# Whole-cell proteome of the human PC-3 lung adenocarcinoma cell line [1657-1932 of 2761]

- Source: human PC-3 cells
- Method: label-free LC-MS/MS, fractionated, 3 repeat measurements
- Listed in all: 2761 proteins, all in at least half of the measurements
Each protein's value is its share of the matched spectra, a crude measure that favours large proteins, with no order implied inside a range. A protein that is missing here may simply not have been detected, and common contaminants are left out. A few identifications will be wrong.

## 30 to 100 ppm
Symbol,Accession,Protein
AARS2,Q5JTZ9,"Alanine--tRNA ligase, mitochondrial"
ABCC5,O15440,ATP-binding cassette sub-family C member 5
ABHD10,Q9NUJ1,"Palmitoyl-protein thioesterase ABHD10, mitochondrial"
ADGRE5,P48960,Adhesion G protein-coupled receptor E5
ADGRL2,O95490,Adhesion G protein-coupled receptor L2
ADH5,P11766,Alcohol dehydrogenase class-3
ADPRS,Q9NX46,ADP-ribosylhydrolase ARH3
ADRM1,Q16186,Proteasomal ubiquitin receptor ADRM1
AFG2A,Q8NB90,ATPase family gene 2 protein homolog A
AGO2,Q9UKV8,Protein argonaute-2
AIP,O00170,AH receptor-interacting protein
AK1,P00568,Adenylate kinase isoenzyme 1
AKT1S1,Q96B36,Proline-rich AKT1 substrate 1
ALAS1,P13196,"5-aminolevulinate synthase, non-specific, mitochondrial"
ALG5,Q9Y673,Dolichyl-phosphate beta-glucosyltransferase
ALPP,P05187,"Alkaline phosphatase, placental type"
APRT,P07741,Adenine phosphoribosyltransferase
ARF5,P84085,ADP-ribosylation factor 5
ARFGAP1,Q8N6T3,ADP-ribosylation factor GTPase-activating protein 1
ARFIP2,P53365,Arfaptin-2
ARHGAP1,Q07960,Rho GTPase-activating protein 1
ARL1,P40616,ADP-ribosylation factor-like protein 1
ARMC1,Q9NVT9,Armadillo repeat-containing protein 1
ARPC3,O15145,Actin-related protein 2/3 complex subunit 3
ARRB1,P49407,Beta-arrestin-1
ASAP2,O43150,"Arf-GAP with SH3 domain, ANK repeat and PH domain-containing protein 2"
ATAD1,Q8NBU5,Outer mitochondrial transmembrane helix translocase
ATAD2,Q6PL18,ATPase family AAA domain-containing protein 2
ATP5MK,Q96IX5,"ATP synthase F(0) complex subunit k, mitochondrial"
ATRN,O75882,Attractin
ATXN2,Q99700,Ataxin-2
BABAM1,Q9NWV8,BRISC and BRCA1-A complex member 1
BAG2,O95816,BAG family molecular chaperone regulator 2
BAIAP2L1,Q9UHR4,BAR/IMD domain-containing adapter protein 2-like 1
BCAR1,P56945,Breast cancer anti-estrogen resistance protein 1
BCAS2,O75934,Pre-mRNA-splicing factor SPF27
BPGM,P07738,Bisphosphoglycerate mutase
BTF3,P20290,Transcription factor BTF3
BTF3L4,Q96K17,Transcription factor BTF3 homolog 4
BZW2,Q9Y6E2,eIF5-mimic protein 1
C11orf54,Q9H0W9,Ester hydrolase C11orf54
CAMK2D,Q13557,Calcium/calmodulin-dependent protein kinase type II subunit delta
CBX3,Q13185,Chromobox protein homolog 3
CCDC124,Q96CT7,Coiled-coil domain-containing protein 124
CCNK,O75909,Cyclin-K
CDC42BPB,Q9Y5S2,Serine/threonine-protein kinase MRCK beta
CDIPT,O14735,CDP-diacylglycerol--inositol 3-phosphatidyltransferase
CDK11A,Q9UQ88,Cyclin-dependent kinase 11A
CDK9,P50750,Cyclin-dependent kinase 9
CERCAM,Q5T4B2,Inactive glycosyltransferase 25 family member 3
CHERP,Q8IWX8,Calcium homeostasis endoplasmic reticulum protein
CLPP,Q16740,"ATP-dependent Clp protease proteolytic subunit, mitochondrial"
CNN2,Q99439,Calponin-2
CNOT2,Q9NZN8,CCR4-NOT transcription complex subunit 2
CNPY2,Q9Y2B0,Protein canopy homolog 2
COMMD3,Q9UBI1,COMM domain-containing protein 3
CORO1A,P31146,Coronin-1A
CPPED1,Q9BRF8,Serine/threonine-protein phosphatase CPPED1
CRYBG1,Q9Y4K1,Beta/gamma crystallin domain-containing protein 1
CSRP1,P21291,Cysteine and glycine-rich protein 1
CTSA,P10619,Lysosomal protective protein
CUL7,Q14999,Cullin-7
CYC1,P08574,"Cytochrome c1, heme protein, mitochondrial"
CYP51A1,Q16850,Lanosterol 14-alpha demethylase
DBR1,Q9UK59,Lariat debranching enzyme
DENR,O43583,Density-regulated protein
DERL1,Q9BUN8,Derlin-1
DIABLO,Q9NR28,Diablo IAP-binding mitochondrial protein
DIMT1,Q9UNQ2,Dimethyladenosine transferase
DNAJA1,P31689,DnaJ homolog subfamily A member 1
DNAJA2,O60884,DnaJ homolog subfamily A member 2
DNAJB12,Q9NXW2,DnaJ homolog subfamily B member 12
DNAJC11,Q9NVH1,DnaJ homolog subfamily C member 11
DOCK7,Q96N67,Dedicator of cytokinesis protein 7
DRG2,P55039,Developmentally-regulated GTP-binding protein 2
DTD1,Q8TEA8,D-aminoacyl-tRNA deacylase 1
EIF3K,Q9UBQ5,Eukaryotic translation initiation factor 3 subunit K
EIF5,P55010,Eukaryotic translation initiation factor 5
ELMOD2,Q8IZ81,ELMO domain-containing protein 2
EMC8,O43402,ER membrane protein complex subunit 8
EMG1,Q92979,Ribosomal RNA small subunit methyltransferase NEP1
EP300,Q09472,Histone acetyltransferase p300
ERGIC1,Q969X5,Endoplasmic reticulum-Golgi intermediate compartment protein 1
ESS2,Q96DF8,Splicing factor ESS-2 homolog
ETFDH,Q16134,"Electron transfer flavoprotein-ubiquinone oxidoreductase, mitochondrial"
EXOC5,O00471,Exocyst complex component 5
EXOSC10,Q01780,Exosome complex component 10
FAM91A1,Q658Y4,Protein FAM91A1
FAM98A,Q8NCA5,Protein FAM98A
FANCI,Q9NVI1,Fanconi anemia group I protein
FCHO2,Q0JRZ9,F-BAR domain only protein 2
FHIP2A,Q5W0V3,FHF complex subunit HOOK interacting protein 2A
FKBP1A,P62942,Peptidyl-prolyl cis-trans isomerase FKBP1A
FNBP1,Q96RU3,Formin-binding protein 1
FNTB,P49356,Protein farnesyltransferase subunit beta
FOXK1,P85037,Forkhead box protein K1
FTSJ3,Q8IY81,pre-rRNA 2'-O-ribose RNA methyltransferase FTSJ3
FXR2,P51116,RNA-binding protein FXR2
GALNT2,Q10471,Polypeptide N-acetylgalactosaminyltransferase 2
GGCT,O75223,Gamma-glutamylcyclotransferase
GID8,Q9NWU2,Glucose-induced degradation protein 8 homolog
GNA11,P29992,Guanine nucleotide-binding protein subunit alpha-11
GNAI2,P04899,Guanine nucleotide-binding protein G(i) subunit alpha-2
GNAQ,P50148,Guanine nucleotide-binding protein G(q) subunit alpha
GOLT1B,Q9Y3E0,Vesicle transport protein GOT1B
GSS,P48637,Glutathione synthetase
HERC4,Q5GLZ8,Probable E3 ubiquitin-protein ligase HERC4
HMCES,Q96FZ2,Abasic site processing protein HMCES
HOOK1,Q9UJC3,Protein Hook homolog 1
HOOK2,Q96ED9,Protein Hook homolog 2
HSPA14,Q0VDF9,Heat shock 70 kDa protein 14
HTRA2,O43464,"Serine protease HTRA2, mitochondrial"
IDH3G,P51553,"Isocitrate dehydrogenase [NAD] subunit gamma, mitochondrial"
ISOC1,Q96CN7,Isochorismatase domain-containing protein 1
ISY1,Q9ULR0,Pre-mRNA-splicing factor ISY1 homolog
ISYNA1,Q9NPH2,Inositol-3-phosphate synthase 1
ITPA,Q9BY32,Inosine triphosphate pyrophosphatase
KIF1A,Q12756,Kinesin-like protein KIF1A
KIFC1,Q9BW19,Kinesin-like protein KIFC1
KLC4,Q9NSK0,Kinesin light chain 4
LDAH,Q9H6V9,Lipid droplet-associated hydrolase
LDLR,P01130,Low-density lipoprotein receptor
LIMCH1,Q9UPQ0,LIM and calponin homology domains-containing protein 1
LRSAM1,Q6UWE0,E3 ubiquitin-protein ligase LRSAM1
LYPLA2,O95372,Acyl-protein thioesterase 2
MAL2,Q969L2,Protein MAL2
MED1,Q15648,Mediator of RNA polymerase II transcription subunit 1
METTL16,Q86W50,RNA N(6)-adenosine-methyltransferase METTL16
MOB1A,Q9H8S9,MOB kinase activator 1A
MON2,Q7Z3U7,Protein MON2 homolog
MPDU1,O75352,Mannose-P-dolichol utilization defect 1 protein
MPST,P25325,3-mercaptopyruvate sulfurtransferase
MRPL12,P52815,Large ribosomal subunit protein bL12m
MRPL37,Q9BZE1,Large ribosomal subunit protein mL37
MRPS27,Q92552,Small ribosomal subunit protein mS27
MRPS7,Q9Y2R9,Small ribosomal subunit protein uS7m
MSLN,Q13421,Mesothelin
MTAP,Q13126,S-methyl-5'-thioadenosine phosphorylase
MVK,Q03426,Mevalonate kinase
NAT10,Q9H0A0,RNA cytidine acetyltransferase
NCDN,Q9UBB6,Neurochondrin
NDC80,O14777,Kinetochore protein NDC80 homolog
NDUFAF7,Q7L592,"Protein arginine methyltransferase NDUFAF7, mitochondrial"
NDUFB10,O96000,NADH dehydrogenase [ubiquinone] 1 beta subcomplex subunit 10
NDUFB6,O95139,NADH dehydrogenase [ubiquinone] 1 beta subcomplex subunit 6
NDUFB8,O95169,"NADH dehydrogenase [ubiquinone] 1 beta subcomplex subunit 8, mitochondrial"
NHLRC2,Q8NBF2,NHL repeat-containing protein 2
NIBAN1,Q9BZQ8,Protein Niban 1
NNT,Q13423,"NAD(P) transhydrogenase, mitochondrial"
NOC4L,Q9BVI4,Nucleolar complex protein 4 homolog
NR3C1,P04150,Glucocorticoid receptor
NUDT9,Q9BW91,"ADP-ribose pyrophosphatase, mitochondrial"
NUP160,Q12769,Nuclear pore complex protein Nup160
OGT,O15294,UDP-N-acetylglucosamine--peptide N-acetylglucosaminyltransferase 110 kDa subunit
OS9,Q13438,Protein OS-9
OSGEP,Q9NPF4,tRNA N6-adenosine threonylcarbamoyltransferase
PACS1,Q6VY07,Phosphofurin acidic cluster sorting protein 1
PAK1,Q13153,Serine/threonine-protein kinase PAK 1
PALS1,Q8N3R9,Protein PALS1
PCK2,Q16822,"Phosphoenolpyruvate carboxykinase [GTP], mitochondrial"
PEF1,Q9UBV8,Peflin
PEX13,Q92968,Peroxisomal membrane protein PEX13
PEX19,P40855,Peroxisomal biogenesis factor 19
PFDN2,Q9UHV9,Prefoldin subunit 2
PGAM5,Q96HS1,"Serine/threonine-protein phosphatase PGAM5, mitochondrial"
PHC3,Q8NDX5,Polyhomeotic-like protein 3
PLXNB2,O15031,Plexin-B2
PMPCA,Q10713,Mitochondrial-processing peptidase subunit alpha
PMPCB,O75439,Mitochondrial-processing peptidase subunit beta
POFUT1,Q9H488,GDP-fucose protein O-fucosyltransferase 1
POLD3,Q15054,DNA polymerase delta subunit 3
POLR2C,P19387,DNA-directed RNA polymerase II subunit RPB3
PPM1B,O75688,Protein phosphatase 1B
PPM1H,Q9ULR3,Protein phosphatase 1H
PPP1CC,P36873,Serine/threonine-protein phosphatase PP1-gamma catalytic subunit
PPP1R10,Q96QC0,Serine/threonine-protein phosphatase 1 regulatory subunit 10
PPP1R8,Q12972,Nuclear inhibitor of protein phosphatase 1
PPP4R2,Q9NY27,Serine/threonine-protein phosphatase 4 regulatory subunit 2
PPT1,P50897,Palmitoyl-protein thioesterase 1
PRKACB,P22694,cAMP-dependent protein kinase catalytic subunit beta
PRPS2,P11908,Ribose-phosphate pyrophosphokinase 2
PRPSAP2,O60256,Phosphoribosyl pyrophosphate synthase-associated protein 2
PRR12,Q9ULL5,Proline-rich protein 12
PRRC1,Q96M27,Protein PRRC1
PRRC2B,Q5JSZ5,Protein PRRC2B
PRSS8,Q16651,Prostasin
PSMD9,O00233,26S proteasome non-ATPase regulatory subunit 9
PTGES3,Q15185,Prostaglandin E synthase 3
PTK2,Q05397,Focal adhesion kinase 1
PYCR2,Q96C36,Pyrroline-5-carboxylate reductase 2
PYGL,P06737,"Glycogen phosphorylase, liver form"
RAB11FIP1,Q6WKZ4,Rab11 family-interacting protein 1
RAB12,Q6IQ22,Ras-related protein Rab-12
RAB35,Q15286,Ras-related protein Rab-35
RAB8A,P61006,Ras-related protein Rab-8A
RAB9A,P51151,Ras-related protein Rab-9A
RAP2B,P61225,Ras-related protein Rap-2b
RBM10,P98175,RNA-binding protein 10
RBM26,Q5T8P6,RNA-binding protein 26
RBM42,Q9BTD8,RNA-binding protein 42
RDH11,Q8TC12,Retinol dehydrogenase 11
RER1,O15258,Protein RER1
RHOG,P84095,Rho-related GTP-binding protein RhoG
RPIA,P49247,Ribose-5-phosphate isomerase
RPL24,P83731,Large ribosomal subunit protein eL24
RPL26,P61254,Large ribosomal subunit protein uL24
RPL27A,P46776,Large ribosomal subunit protein uL15
RPL28,P46779,Large ribosomal subunit protein eL28
RPL31,P62899,Large ribosomal subunit protein eL31
RPL35A,P18077,Large ribosomal subunit protein eL33
RPLP1,P05386,Large ribosomal subunit protein P1
RPS17,P08708,Small ribosomal subunit protein eS17
RPS23,P62266,Small ribosomal subunit protein uS12
RPS24,P62847,Small ribosomal subunit protein eS24
RPS25,P62851,Small ribosomal subunit protein eS25
RRAS,P10301,Ras-related protein R-Ras
RRM2,P31350,Ribonucleoside-diphosphate reductase subunit M2
RRS1,Q15050,Ribosome biogenesis regulatory protein homolog
RUFY1,Q96T51,RUN and FYVE domain-containing protein 1
S100A11,P31949,Protein S100-A11
SARNP,P82979,SAP domain-containing ribonucleoprotein
SCCPDH,Q8NBX0,Saccharopine dehydrogenase-like oxidoreductase
SEPTIN8,Q92599,Septin-8
SKIC8,Q9GZS3,Superkiller complex protein 8
SLC35B2,Q8TB61,Adenosine 3'-phospho 5'-phosphosulfate transporter 1
SMARCC1,Q92922,SWI/SNF complex subunit SMARCC1
SMS,P52788,Spermine synthase
SNRPB2,P08579,U2 small nuclear ribonucleoprotein B''
SOD2,P04179,"Superoxide dismutase [Mn], mitochondrial"
SPRYD4,Q8WW59,SPRY domain-containing protein 4
SPTLC2,O15270,Serine palmitoyltransferase 2
SRRM1,Q8IYB3,Serine/arginine repetitive matrix protein 1
SRSF6,Q13247,Serine/arginine-rich splicing factor 6
SRSF9,Q13242,Serine/arginine-rich splicing factor 9
STAG2,Q8N3U4,Cohesin subunit SA-2
STX3,Q13277,Syntaxin-3
STX4,Q12846,Syntaxin-4
SUMF1,Q8NBK3,Formylglycine-generating enzyme
SUMO1,P63165,Small ubiquitin-related modifier 1
TBCB,Q99426,Tubulin-folding cofactor B
TBL3,Q12788,Transducin beta-like protein 3
TEX10,Q9NXF1,Testis-expressed protein 10
TFCP2,Q12800,Alpha-globin transcription factor CP2
THOC1,Q96FV9,THO complex subunit 1
THUMPD3,Q9BV44,tRNA (guanine(6)-N(2))-methyltransferase THUMP3
TMEM33,P57088,Transmembrane protein 33
TOM1,O60784,Target of Myb1 membrane trafficking protein
TOM1L2,Q6ZVM7,TOM1-like protein 2
TOR1AIP2,Q8NFQ8,Torsin-1A-interacting protein 2
TOR1B,O14657,Torsin-1B
TPBG,Q13641,Trophoblast glycoprotein
TRIM4,Q9C037,E3 ubiquitin-protein ligase TRIM4
TTBK1,Q5TCY1,Tau-tubulin kinase 1
TTN,Q8WZ42,Titin
TUBA1C,Q9BQE3,Tubulin alpha-1C chain
TXNDC12,O95881,Thioredoxin domain-containing protein 12
TYMS,P04818,Thymidylate synthase
UBE2N,P61088,Ubiquitin-conjugating enzyme E2 N
UBE2V1,Q13404,Ubiquitin-conjugating enzyme E2 variant 1
UTP14A,Q9BVJ6,U3 small nucleolar RNA-associated protein 14 homolog A
UTP15,Q8TED0,U3 small nucleolar RNA-associated protein 15 homolog
UTP18,Q9Y5J1,U3 small nucleolar RNA-associated protein 18 homolog
VCPIP1,Q96JH7,Deubiquitinating protein VCPIP1
VIRMA,Q69YN4,Protein virilizer homolog
VPS28,Q9UK41,Vacuolar protein sorting-associated protein 28 homolog
VPS50,Q96JG6,Syndetin
VPS51,Q9UID3,Vacuolar protein sorting-associated protein 51 homolog
WDR11,Q9BZH6,WD repeat-containing protein 11
WDR26,Q9H7D7,WD repeat-containing protein 26
XPO4,Q9C0E2,Exportin-4
XRCC1,P18887,DNA repair protein XRCC1
ZC3H11A,O75152,Zinc finger CCCH domain-containing protein 11A
ZC3H18,Q86VM9,Zinc finger CCCH domain-containing protein 18
ZNF207,O43670,BUB3-interacting and GLEBS motif-containing protein ZNF207
ZNF318,Q5VUA4,Zinc finger protein 318
ZYX,Q15942,Zyxin